# Xenopus laevis XB22164552.S (Cystatin-B)

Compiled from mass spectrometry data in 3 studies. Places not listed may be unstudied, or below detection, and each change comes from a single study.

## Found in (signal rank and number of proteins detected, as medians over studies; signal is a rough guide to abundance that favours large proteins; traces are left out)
- oocytes: no. 270 of 5100 (1 study)
- animal cap blastomeres: no. 300 of 740 (1 study)

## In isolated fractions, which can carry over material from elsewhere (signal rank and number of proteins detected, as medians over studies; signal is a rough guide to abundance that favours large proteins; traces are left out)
- D11 blastomere, aspirated subcellular portion: no. 160 of 1200 (1 study)